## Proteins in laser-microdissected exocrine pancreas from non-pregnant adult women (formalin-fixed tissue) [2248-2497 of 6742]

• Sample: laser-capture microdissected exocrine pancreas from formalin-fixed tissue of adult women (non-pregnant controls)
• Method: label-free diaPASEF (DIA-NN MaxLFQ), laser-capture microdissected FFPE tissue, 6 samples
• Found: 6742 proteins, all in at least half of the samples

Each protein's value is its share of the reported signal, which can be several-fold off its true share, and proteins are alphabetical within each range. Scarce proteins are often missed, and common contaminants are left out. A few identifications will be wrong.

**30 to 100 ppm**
Phosphatidylserine lipase ABHD16A (ABHD16A); Isobutyryl-CoA dehydrogenase, mitochondrial (ACAD8); Peroxisomal acyl-coenzyme A oxidase 1 (ACOX1); Fatty acid CoA ligase Acsl3 (ACSL3); Acyl-coenzyme A synthetase ACSM3, mitochondrial (ACSM3); AP-3 complex subunit delta-1 (AP3D1); AP-3 complex subunit sigma-1 (AP3S1); Apolipoprotein E (APOE); ADP-ribosylation factor GTPase-activating protein 1 (ARFGAP1); Arfaptin-2 (ARFIP2).
Rho guanine nucleotide exchange factor 12 (ARHGEF12); ADP-ribosylation factor-like protein 2 (ARL2); Armadillo repeat-containing protein 8 (ARMC8); Beta-arrestin-1 (ARRB1); Aspartyl/asparaginyl beta-hydroxylase (ASPH); ATPase inhibitor, mitochondrial (ATP5IF1); V-type proton ATPase subunit C 1 (ATP6V1C1); Beta-1,4-glucuronyltransferase 1 (B4GAT1); BolA-like protein 2 (BOLA2); Transcription factor BTF3 (BTF3).
Complement component C7 (C7); Calcium-dependent secretion activator 1 (CADPS); Histone-arginine methyltransferase CARM1 (CARM1); Peripheral plasma membrane protein CASK (CASK); Platelet glycoprotein 4 (CD36); Cdc42 effector protein 1 (CDC42EP1); Cyclin-dependent kinase 11B (CDK11B); Calcium and integrin-binding protein 1 (CIB1); Claudin-10 (CLDN10); Lipid scramblase CLPTM1L (CLPTM1L).
Clustered mitochondria protein homolog (CLUH); Protein cordon-bleu (COBL); Conserved oligomeric Golgi complex subunit 5 (COG5); Procollagen galactosyltransferase 1 (COLGALT1); Coatomer subunit gamma-2 (COPG2); Cleavage and polyadenylation specificity factor subunit 1 (CPSF1); Cleavage and polyadenylation specificity factor subunit 3 (CPSF3); Protein disulfide isomerase CRELD2 (CRELD2); Alpha-crystallin B chain (CRYAB); Cullin-5 (CUL5).
Cytohesin-2 (CYTH2); Lariat debranching enzyme (DBR1); DDB1- and CUL4-associated factor 8 (DCAF8); Dephospho-CoA kinase domain-containing protein (DCAKD); DCN1-like protein 1 (DCUN1D1); ATP-dependent RNA helicase DDX18 (DDX18); ATP-dependent RNA helicase DDX50 (DDX50); Derlin-2 (DERL2); D-glutamate cyclase, mitochondrial (DGLUCY); ATP-dependent RNA helicase DHX30 (DHX30).
DnaJ homolog subfamily A member 1 (DNAJA1); DnaJ homolog subfamily A member 2 (DNAJA2); DnaJ homolog subfamily C member 1 (DNAJC1); DnaJ homolog subfamily C member 10 (DNAJC10); DnaJ homolog subfamily C member 8 (DNAJC8); Dipeptidyl peptidase 4 (DPP4); D-aminoacyl-tRNA deacylase 1 (DTD1); Cytoplasmic dynein 1 light intermediate chain 1 (DYNC1LI1); Cilium assembly protein DZIP1 (DZIP1); Enhancer of mRNA-decapping protein 4 (EDC4).
Early endosome antigen 1 (EEA1); Selenocysteine-specific elongation factor (EEFSEC); Elongator complex protein 1 (ELP1); Elongator complex protein 3 (ELP3); Endoplasmic reticulum membrane protein complex subunit 7 (EMC7); Ribosomal RNA small subunit methyltransferase NEP1 (EMG1); Transcription and mRNA export factor ENY2 (ENY2); Epidermal growth factor receptor substrate 15 (EPS15); Exocyst complex component 5 (EXOC5); Oxaloacetate tautomerase FAHD1, mitochondrial (FAHD1).
Protein FAM3B (FAM3B); Protein FAM91A1 (FAM91A1); F-box only protein 22 (FBXO22); Four and a half LIM domains protein 1 (FHL1); Ketosamine-3-kinase (FN3KRP); Alpha-ketoglutarate-dependent dioxygenase FTO (FTO); Cyclin-G-associated kinase (GAK); UDP-glucose 4-epimerase (GALE); GTPase-activating protein and VPS9 domain-containing protein 1 (GAPVD1); ADP-ribosylation factor-binding protein GGA2 (GGA2).
Growth hormone-inducible transmembrane protein (GHITM); GRB10-interacting GYF protein 2 (GIGYF2); Glutaredoxin-1 (GLRX); Glutaredoxin-related protein 5, mitochondrial (GLRX5); GMP reductase 2 (GMPR2); Golgin subfamily A member 5 (GOLGA5); Golgi phosphoprotein 3-like (GOLPH3L); Gephyrin (GPHN); Beta-adrenergic receptor kinase 1 (GRK2); Gasdermin-D (GSDMD).
GDH/6PGL endoplasmic bifunctional protein (H6PD); Hepatoma-derived growth factor-related protein 2 (HDGFL2); Adenosine 5'-monophosphoramidase HINT3 (HINT3); Non-histone chromosomal protein HMG-14 (HMGN1); Heparan sulfate 2-O-sulfotransferase 1 (HS2ST1); Heat shock 70 kDa protein 13 (HSPA13); Intraflagellar transport protein 27 homolog (IFT27); Integrator complex subunit 1 (INTS1); Importin-9 (IPO9); Probable E3 ubiquitin-protein ligase IRF2BPL (IRF2BPL).
Integrin beta-5 (ITGB5); Inositol 1,4,5-trisphosphate-gated calcium channel ITPR2 (ITPR2); Protein ITPRID2 (ITPRID2); Protein jagunal homolog 1 (JAGN1); Tyrosine-protein kinase JAK1 (JAK1); 3-ketodihydrosphingosine reductase (KDSR); Alpha-ketoglutarate dehydrogenase component 4 (KGD4); Kinesin-like protein KIF1A (KIF1A); Kinesin light chain 4 (KLC4); Importin subunit alpha-7 (KPNA6).
Kynurenine--oxoglutarate transaminase 3 (KYAT3); Probable D-lactate dehydrogenase, mitochondrial (LDHD); LIM and cysteine-rich domains protein 1 (LMCD1); Mannosyl-oligosaccharide 1,2-alpha-mannosidase IB (MAN1A2); Alpha-mannosidase 2C1 (MAN2C1); Microtubule-associated protein 2 (MAP2); Alpha-1,6-mannosyl-glycoprotein 2-beta-N-acetylglucosaminyltransferase (MGAT2); MICOS complex subunit MIC13 (MICOS13); Misshapen-like kinase 1 (MINK1); Mitochondrial pyruvate carrier 2 (MPC2).
Large ribosomal subunit protein bL17m (MRPL17); Large ribosomal subunit protein mL38 (MRPL38); Large ribosomal subunit protein mL46 (MRPL46); Large ribosomal subunit protein mL62 (MRPL58); NADH-ubiquinone oxidoreductase chain 4 (MT-ND4); Metastasis-associated protein MTA2 (MTA2); Monofunctional C1-tetrahydrofolate synthase, mitochondrial (MTHFD1L); Translation initiation factor IF-2, mitochondrial (MTIF2); Metaxin-1 (MTX1); Metaxin-2 (MTX2).
Unconventional myosin-Vc (MYO5C); N-alpha-acetyltransferase 16, NatA auxiliary subunit (NAA16); N-acylethanolamine-hydrolyzing acid amidase (NAAA); Glutamine-dependent NAD(+) synthetase (NADSYN1); NEDD8-activating enzyme E1 regulatory subunit (NAE1); Nuclear receptor coactivator 5 (NCOA5); NADH dehydrogenase [ubiquinone] 1 alpha subcomplex subunit 5 (NDUFA5); Adaptin ear-binding coat-associated protein 2 (NECAP2); Serine/threonine-protein kinase Nek9 (NEK9); Nuclear factor 1 B-type (NFIB).
Peptide-N(4)-(N-acetyl-beta-glucosaminyl)asparagine amidase (NGLY1); NLR family member X1 (NLRX1); RNA-binding protein NOB1 (NOB1); Sterol-4-alpha-carboxylate 3-dehydrogenase, decarboxylating (NSDHL); N-terminal Xaa-Pro-Lys N-methyltransferase 1 (NTMT1); NudC domain-containing protein 2 (NUDCD2); Diphosphoinositol polyphosphate phosphohydrolase 2 (NUDT4); Nuclear pore complex protein Nup107 (NUP107); Nuclear pore complex protein Nup160 (NUP160); Nuclear pore membrane glycoprotein 210 (NUP210).
Protein kinase C and casein kinase substrate in neurons protein 3 (PACSIN3); Pterin-4-alpha-carbinolamine dehydratase 2 (PCBD2); PDZ and LIM domain protein 3 (PDLIM3); Pescadillo homolog (PES1); ATP-dependent 6-phosphofructokinase, muscle type (PFKM); Cytosolic phospholipase A2 delta (PLA2G4D); DNA-directed RNA polymerase II subunit RPB1 (POLR2A); Peptidyl-prolyl cis-trans isomerase H (PPIH); Protein phosphatase 1 regulatory subunit 14B (PPP1R14B); Serine/threonine-protein phosphatase 4 catalytic subunit (PPP4C).
Serine/threonine-protein phosphatase 6 regulatory subunit 1 (PPP6R1); Interferon-inducible double-stranded RNA-dependent protein kinase activator A (PRKRA); U4/U6 small nuclear ribonucleoprotein Prp31 (PRPF31); Ribose-phosphate pyrophosphokinase 2 (PRPS2); Phosphoserine phosphatase (PSPH); Phosphatidylserine synthase 1 (PTDSS1); Tyrosine-protein phosphatase non-receptor type 11 (PTPN11); Putative peptidyl-tRNA hydrolase PTRHD1 (PTRHD1); Pseudouridylate synthase 1 homolog (PUS1); Rab11 family-interacting protein 1 (RAB11FIP1).
Ras-related protein Rab-1B (RAB1B); Ras-related protein Rab-25 (RAB25); Ras-related protein Rab-27B (RAB27B); Ras-related protein Rab-5A (RAB5A); Prenylated Rab acceptor protein 1 (RABAC1); Geranylgeranyl transferase type-2 subunit alpha (RABGGTA); Guanine nucleotide exchange factor MSS4 (RABIF); Ras-related protein Ral-B (RALB); Ran-binding protein 3 (RANBP3); Ras-interacting protein 1 (RASIP1).
Ribokinase (RBKS); RNA-binding protein with multiple splicing (RBPMS); Retinol dehydrogenase 13 (RDH13); Mitochondrial Rho GTPase 2 (RHOT2); Ribonuclease T2 (RNASET2); Ribosome biogenesis regulatory protein homolog (RRS1); RUN and FYVE domain-containing protein 2 (RUFY2); Thialysine N-epsilon-acetyltransferase (SAT2); Secretogranin-2 (SCG2); N-terminal kinase-like protein (SCYL1).
Serine dehydratase-like (SDSL); Selenide, water dikinase 2 (SEPHS2); Antithrombin-III (SERPINC1); Pigment epithelium-derived factor (SERPINF1); Sideroflexin-2 (SFXN2); Sphingosine-1-phosphate lyase 1 (SGPL1); Serine hydroxymethyltransferase, cytosolic (SHMT1); Sigma non-opioid intracellular receptor 1 (SIGMAR1); Monocarboxylate transporter 10 (SLC16A10); Mitochondrial dicarboxylate carrier (SLC25A10).
Zinc transporter ZIP11 (SLC39A11); Sorting nexin-18 (SNX18); Sterol O-acyltransferase 1 (SOAT1); Protein SON (SON); Kunitz-type protease inhibitor 1 (SPINT1); Sequestosome-1 (SQSTM1); Signal recognition particle 19 kDa protein (SRP19); Double-stranded RNA-binding protein Staufen homolog 1 (STAU1); Metalloreductase STEAP3 (STEAP3); STE20/SPS1-related proline-alanine-rich protein kinase (STK39).
Steryl-sulfatase (STS); E3 ubiquitin-protein ligase CHIP (STUB1); Syntaxin-binding protein 2 (STXBP2); Syntaxin-binding protein 5 (STXBP5); Transcription elongation factor SPT5 (SUPT5H); Deoxyribonuclease TATDN1 (TATDN1); TBC1 domain family member 17 (TBC1D17); V-type proton ATPase 116 kDa subunit a 3 (TCIRG1); THUMP domain-containing protein 1 (THUMPD1); Protein lifeguard 3 (TMBIM1).
Transmembrane protein 230 (TMEM230); Transmembrane protein 263 (TMEM263); Mechanosensitive cation channel TMEM63A (TMEM63A); Tumor necrosis factor alpha-induced protein 2 (TNFAIP2); TOM1-like protein 1 (TOM1L1); Tumor protein D53 (TPD52L1); Trafficking protein particle complex subunit 5 (TRAPPC5); Cdc42-interacting protein 4 (TRIP10); tRNA methyltransferase 10 homolog C (TRMT10C); Thioredoxin reductase 1, cytoplasmic (TXNRD1).
Ubiquitin-like protein 4A (UBL4A); Protein unc-119 homolog B (UNC119B); Versican core protein (VCAN); Vacuole membrane protein 1 (VMP1); Vacuolar protein sorting-associated protein 18 homolog (VPS18); Vacuolar protein sorting-associated protein 28 homolog (VPS28); Vacuolar protein sorting-associated protein 45 (VPS45); von Willebrand factor A domain-containing protein 8 (VWA8); Putative WAS protein family homolog 3 (WASH3P/WASH2P); Actin nucleation-promoting factor WASL (WASL).
WD repeat-containing protein 37 (WDR37); WD repeat-containing protein 43 (WDR43); WD repeat-containing protein 81 (WDR81); Serine/threonine-protein kinase WNK2 (WNK2); ATPase WRNIP1 (WRNIP1); Exportin-T (XPOT); DNA repair protein XRCC1 (XRCC1); Protein YIPF6 (YIPF6); DBIRD complex subunit ZNF326 (ZNF326); Zinc finger Ran-binding domain-containing protein 2 (ZRANB2).